== HEBP2 (Heme-binding protein 2) in Homo sapiens (entries 1 to 225 of 903) ==

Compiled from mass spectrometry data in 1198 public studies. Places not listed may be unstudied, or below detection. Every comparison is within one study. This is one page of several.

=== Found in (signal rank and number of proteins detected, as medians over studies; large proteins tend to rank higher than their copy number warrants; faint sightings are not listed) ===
pancreatic stroma: no. 99 of 5300 (1 study)
exocrine pancreas parenchyma: no. 220 of 5900 (1 study)
skin organoid epidermis: no. 280 of 7100 (1 study)
chorionic villi: no. 150 of 1500 (1 study)
buccal epithelial cells: no. 100 of 440 (1 study)
patient-derived glioblastoma cells: no. 340 of 4100 (1 study)
uterine fluid: no. 290 of 2400 (1 study)
tear fluid: no. 290 of 2400 (7 studies, 120 to 460)
prostate cancer organoids: no. 520 of 7100 (1 study)
tear fluid and conjunctival cells: no. 210 of 1100 (1 study)
ocular surface: no. 260 of 1600 (1 study)
BeWo b30 cells: no. 410 of 4000 (1 study)
lymph node perfusate: no. 260 of 1500 (1 study)
stratum corneum: no. 410 of 3500 (1 study)
neural retina: no. 200 of 810 (1 study)
seminal plasma: no. 200 of 780 (1 study)
IMR-90 cells: no. 630 of 7500 (1 study)
infrarenal aorta: no. 360 of 2300 (1 study)
left ventricle myocardium: no. 310 of 1700 (2 studies, 260 to 360)
nasal secretions: no. 280 of 1400 (1 study)
mesangial cells: no. 630 of 6800 (1 study)
prostate tumor orthograft (Homo sapiens with Mus musculus): no. 420 of 3000 (1 study)
sweat: no. 240 of 920 (2 studies)
liver metastasis: no. 680 of 7000 (1 study)
neutrophils: no. 440 of 2900 (5 studies, 360 to 820)
gingival crevicular fluid (Homo sapiens with microbial community): no. 420 of 2500 (1 study)
right ventricle myocardium: no. 440 of 2600 (1 study)
vagina (microbial community with Homo sapiens): no. 200 of 520 (1 study)
semen: no. 310 of 1300 (2 studies, 270 to 350)
leukemic stem/progenitor cells: no. 790 of 7800 (1 study)
anterior lens capsule: no. 670 of 5500 (1 study)
prostate: no. 460 of 2500 (3 studies, 330 to 1600)
adipocytes: no. 560 of 3700 (2 studies, 440 to 670)
22Rv1 cells: no. 680 of 5600 (6 studies, 460 to 1800)
mammary xenograft tumor (Homo sapiens with Mus musculus): no. 830 of 8100 (1 study)
monocytes: no. 500 of 2900 (4 studies, 380 to 1200)
mobilized peripheral blood CD34+ cells: no. 890 of 8300 (1 study)
cartilage chondrocytes: no. 540 of 3100 (1 study)
saliva: no. 270 of 770 (9 studies, middle half 220 to 340)
H1299 cells: no. 850 of 7300 (3 studies, 420 to 1700)
MCF7 and T47D cells: no. 860 of 7400 (1 study)
Hs68 cells: no. 340 of 1200 (1 study)
left ventricle: no. 710 of 5000 (5 studies, 520 to 1100)
soleus muscle: no. 690 of 4700 (2 studies, 680 to 690)
pericytes (Homo sapiens with Severe acute respiratory syndrome coronavirus 2): no. 820 of 6500 (1 study)
tumor interstitial fluid: no. 500 of 2200 (1 study)
mitral valve: no. 460 of 1900 (2 studies, 380 to 550)
pericytes (Homo sapiens with Human immunodeficiency virus 1 with Severe acute respiratory syndrome coronavirus 2): no. 870 of 6500 (1 study)
double-positive cells: no. 830 of 5800 (1 study)
organotypic epidermis: no. 910 of 6700 (1 study)
dermal interstitial fluid: no. 400 of 1300 (1 study)
bronchoalveolar lavage fluid: no. 480 of 1800 (5 studies, 320 to 2500)
lung endothelial cells: no. 1000 of 8500 (1 study)
femoral artery: no. 720 of 3600 (1 study)
nasal epithelium ALI culture: no. 780 of 4300 (1 study)
LNCaP cells: no. 840 of 5000 (8 studies, middle half 650 to 1100)
kidney tubulointerstitium: no. 990 of 6800 (1 study)
nasal epithelium ALI culture (Homo sapiens with Severe acute respiratory syndrome coronavirus 2): no. 790 of 4300 (1 study)
intestinal organoid monolayers (Homo sapiens with microbial community): no. 960 of 6300 (1 study)
neurons: no. 920 of 5800 (1 study)
SK-BR-3 cells: no. 910 of 5600 (3 studies, 310 to 1300)
interventricular septum: no. 900 of 5400 (1 study)
prostate cancer cells: no. 1200 of 9600 (1 study)
skin: no. 610 of 2400 (12 studies, middle half 400 to 880)
kidney endothelial cells: no. 1200 of 8500 (1 study)
epidermis of skin equivalent: no. 760 of 3700 (1 study)
skeletal muscle: no. 580 of 2100 (16 studies, middle half 480 to 710)
blood neutrophils: no. 780 of 3800 (9 studies, middle half 600 to 810)
cardiac endothelial cells: no. 1200 of 8400 (1 study)
subcutaneous adipose tissue: no. 710 of 3100 (4 studies, 350 to 1700)
telencephalic organoids: no. 980 of 5900 (1 study)
synovial fibroblasts: no. 820 of 4100 (2 studies, 330 to 1300)
teratoma: no. 750 of 3400 (1 study)
synovial membrane: no. 1100 of 7000 (1 study)
colon submucosa/wall: no. 720 of 3000 (1 study)
carotid artery: no. 610 of 2200 (1 study)
MDA-MB-415 cells: no. 840 of 4000 (1 study)
air-liquid interface bronchial epithelial cultures (Homo sapiens with Rhinovirus C): no. 580 of 1900 (1 study)
MFM223 and MDA-MB-231 cells: no. 1100 of 6900 (1 study)
brain microvascular endothelial cells: no. 920 of 4900 (5 studies, 870 to 1000)
blood outgrowth endothelial cells: no. 1200 of 8300 (1 study)
dental pulp stem cells: no. 890 of 4400 (1 study)
small airway: no. 690 of 2600 (1 study)
breast: no. 700 of 2600 (5 studies, 470 to 1500)
left atrium: no. 990 of 5300 (1 study)
skin dermal-epidermal junction: no. 420 of 920 (1 study)
liver endothelial cells: no. 1300 of 8400 (1 study)
HEK293A cells: no. 920 of 4400 (1 study)
endothelial colony forming cells: no. 1300 of 8300 (1 study)
chorionic villus: no. 360 of 680 (1 study)
VCaP cells: no. 1100 of 6300 (2 studies, 740 to 1500)
endometrium: no. 880 of 4000 (1 study)
cerebellar cortex: no. 540 of 1500 (1 study)
coronary artery endothelial cells: no. 880 of 3900 (4 studies, 570 to 1300)
primary hepatocytes: no. 990 of 4900 (3 studies, 940 to 2700)
coronary artery: no. 420 of 880 (1 study)
brain endothelial cells: no. 1300 of 8500 (1 study)
brown adipocytes: no. 790 of 3100 (1 study)
myotubes: no. 990 of 4800 (1 study)
iPSC-derived dopaminergic neurons: no. 1300 of 8800 (1 study)
hepatocytes: no. 850 of 3500 (7 studies, 580 to 2400)
upper respiratory tract swabs (Homo sapiens with Severe acute respiratory syndrome coronavirus 2): no. 500 of 1200 (1 study)
articular chondrocytes: no. 1200 of 7200 (1 study)
right atrium: no. 1000 of 5200 (2 studies, 850 to 1300)
urinary bladder: no. 800 of 3100 (2 studies, 690 to 920)
sonicate fluid: no. 460 of 1000 (1 study)
liver: no. 1000 of 4700 (18 studies, middle half 900 to 1500)
myocardium: no. 790 of 2800 (1 study)
OCI cells: no. 790 of 2900 (1 study)
U1 cells (Homo sapiens with Human immunodeficiency virus 1): no. 1200 of 6400 (1 study)
stem cell-derived islets: no. 1000 of 4700 (1 study)
HCC1937 cells: no. 950 of 4100 (1 study)
honeycomb cyst airway: no. 880 of 3500 (1 study)
esophagus: no. 1000 of 4600 (4 studies, 640 to 2600)
blood: no. 460 of 950 (1 study)
Expi293F cells: no. 880 of 3400 (1 study)
gingival crevicular fluid: no. 450 of 880 (1 study)
seminal vesicle: no. 650 of 1800 (1 study)
pericytes: no. 1200 of 6500 (1 study)
choroid plexus organoids: no. 1200 of 6300 (1 study)
MV4-11 cells: no. 1200 of 6300 (6 studies, 710 to 1800)
esophageal epithelium: no. 770 of 2500 (1 study)
neuroepithelial stem cells: no. 880 of 3200 (1 study)
alveolar type 2 epithelial cells: no. 790 of 2600 (1 study)
colorectal cancer organoids: no. 1200 of 6300 (2 studies, 1000 to 1400)
outer foreskin: no. 380 of 600 (1 study)
visceral adipose tissue: no. 740 of 2300 (3 studies, 300 to 970)
Huh-7 Lunet cells: no. 820 of 2700 (1 study)
Merkel cell carcinoma xenograft tumor (Homo sapiens with Mus musculus): no. 1600 of 11000 (1 study)
HT-29 cells: no. 1400 of 7500 (5 studies, 1200 to 4300)
medulla oblongata: no. 850 of 2900 (1 study)
Flp-In 293 cells: no. 1400 of 7700 (1 study)
SNU-387 cells: no. 1300 of 6300 (2 studies, 510 to 2000)
hCMEC/D3 cells: no. 1200 of 5500 (2 studies)
luminal progenitor cells: no. 1200 of 5800 (1 study)
fibroblastic foci: no. 830 of 2700 (1 study)
dental pulp: no. 480 of 870 (1 study)
right atrial appendage: no. 1000 of 3900 (1 study)
thyroid gland: no. 1000 of 4100 (2 studies, 930 to 1200)
muscle-tendon tissue: no. 900 of 3000 (1 study)
SIG-M5 cells: no. 1200 of 5800 (1 study)
prostate tumor xenograft: no. 630 of 1500 (1 study)
iPSC-derived midbrain dopaminergic neurons: no. 1400 of 6800 (2 studies, 1200 to 1500)
peripheral blood mononuclear cells: no. 1300 of 5900 (5 studies, 570 to 1600)
medulloblastoma tumor: no. 1500 of 8300 (1 study)
sputum: no. 710 of 1800 (3 studies, 460 to 790)
low-grade serous ovarian carcinoma cell lines: no. 1200 of 5500 (1 study)
LNCaP AI cells: no. 1400 of 6700 (1 study)
aortic valve: no. 1000 of 3800 (1 study)
CD4+CCR6+ T cells: no. 1200 of 5000 (1 study)
amnion: no. 770 of 2100 (1 study)
inner foreskin: no. 400 of 580 (1 study)
heart: no. 880 of 2800 (5 studies, 400 to 2000)
microglia: no. 1400 of 7200 (1 study)
regulatory T cells: no. 940 of 3100 (1 study)
adrenal medulla: no. 830 of 2400 (1 study)
HEK293 Flp-In cells: no. 1600 of 8400 (1 study)
thoracic aorta: no. 1400 of 6800 (1 study)
coronary artery smooth muscle cells: no. 1000 of 3600 (2 studies)
epithelium overlying fibroblastic foci: no. 860 of 2500 (1 study)
motor cortex: no. 940 of 3000 (1 study)
anus: no. 870 of 2600 (1 study)
colon mucosa: no. 1000 of 3700 (4 studies, 940 to 1200)
head and neck squamous cell carcinoma tumor: no. 1600 of 9200 (1 study)
gingival fibroblasts (Homo sapiens with Human alphaherpesvirus 1): no. 1200 of 5200 (1 study)
OKF6/TERT1 cells: no. 1100 of 4100 (1 study)
ovarian tumor: no. 1500 of 7300 (3 studies, 1300 to 2000)
heart left ventricle: no. 960 of 3100 (5 studies, 450 to 1300)
OPM-2 cells: no. 1600 of 8100 (1 study)
memory T cells: no. 1300 of 5500 (1 study)
jejunal enterocytes: no. 1400 of 6200 (1 study)
HUVEC: no. 1400 of 6300 (6 studies, 1100 to 1900)
jejunal mucosa: no. 1400 of 6400 (1 study)
urothelial tumor cells: no. 1100 of 3700 (1 study)
MDA-MB-436 cells: no. 720 of 1600 (1 study)
SK-OV-3 cells: no. 1100 of 3900 (5 studies, 440 to 1300)
BT-474 cells: no. 1400 of 5800 (4 studies, 1100 to 2000)
amniotic fluid: no. 740 of 1700 (2 studies, 500 to 980)
melanoma tumor: no. 930 of 2700 (1 study)
cholangiocytes: no. 1600 of 7500 (1 study)
keratinocytes: no. 1100 of 4000 (5 studies, 870 to 2600)
surgical drain fluid: no. 740 of 1700 (1 study)
pancreatic cancer cells: no. 1500 of 7000 (2 studies, 1100 to 1900)
umbilical vein endothelial cells: no. 1300 of 5400 (5 studies, 740 to 1800)
ovary: no. 1100 of 3600 (2 studies, 570 to 1600)
naive T cells: no. 1300 of 5400 (1 study)
skin mast cells: no. 990 of 2900 (1 study)
SW1463 cells: no. 1700 of 8600 (1 study)
astrocytes: no. 1200 of 4000 (3 studies, 1100 to 2500)
sperm: no. 1200 of 4000 (7 studies, 420 to 1900)
HGEK-16 gingival keratinocytes (Homo sapiens with Aggregatibacter actinomycetemcomitans): no. 1100 of 3300 (1 study)
retinal pigment epithelium: no. 1600 of 7100 (1 study)
dermal fibroblasts: no. 1400 of 5700 (8 studies, middle half 1300 to 1800)
SGBS preadipocytes: no. 960 of 2600 (1 study)
neural progenitor cells: no. 1500 of 6500 (4 studies, 870 to 2800)
NCM460 cells: no. 690 of 1300 (1 study)
H460 cells: no. 1500 of 6500 (1 study)
myoblasts: no. 1100 of 3400 (1 study)
AML cells: no. 1500 of 6000 (3 studies, 690 to 3800)
leukocytes: no. 560 of 880 (1 study)
AMO-1 cells: no. 1400 of 5300 (1 study)
exocrine pancreas: no. 1500 of 5800 (2 studies, 1200 to 1700)
bile: no. 860 of 2000 (2 studies, 560 to 1200)
THP-1 cells (Homo sapiens with Mycobacterium marinum): no. 1100 of 3100 (1 study)
aortic endothelial cells: no. 1500 of 6100 (2 studies, 1200 to 1800)
HGEK-16 gingival keratinocytes (Homo sapiens with Aggregatibacter aphrophilus): no. 1100 of 3300 (1 study)
type 1 skeletal muscle fibers: no. 830 of 1900 (1 study)
CD34+ hematopoietic stem/progenitor cells: no. 1600 of 7000 (1 study)
hepatocyte spheroids: no. 1100 of 3200 (3 studies, 1000 to 1100)
skeletal muscle fibers: no. 920 of 2300 (6 studies, 280 to 1300)
myoblasts (Homo sapiens with Zika virus): no. 1100 of 3300 (1 study)
Panc-1 cells: no. 1500 of 5900 (7 studies, 1100 to 2600)
colon: no. 1300 of 4400 (7 studies, 660 to 2200)
colorectal tumor: no. 1200 of 4000 (5 studies, 1100 to 1700)
medulloblastoma: no. 1700 of 7700 (2 studies, 1500 to 1900)
thyroid: no. 860 of 1900 (3 studies, 650 to 930)
red blood cells: no. 550 of 800 (2 studies, 530 to 570)
pancreatic cancer cell lines: no. 1200 of 3500 (1 study)
mature monocyte-derived dendritic cells (Homo sapiens with human herpesvirus 2): no. 1200 of 3800 (1 study)
internal thoracic artery endothelial cells: no. 1100 of 3000 (1 study)
stem cell-derived cerebral organoids: no. 1500 of 5600 (1 study)
intestine: no. 920 of 2200 (1 study)
HCA2 fibroblasts: no. 880 of 2000 (1 study)
placenta: no. 900 of 2100 (2 studies, 660 to 1100)
CD3+ T cells: no. 1100 of 3100 (1 study)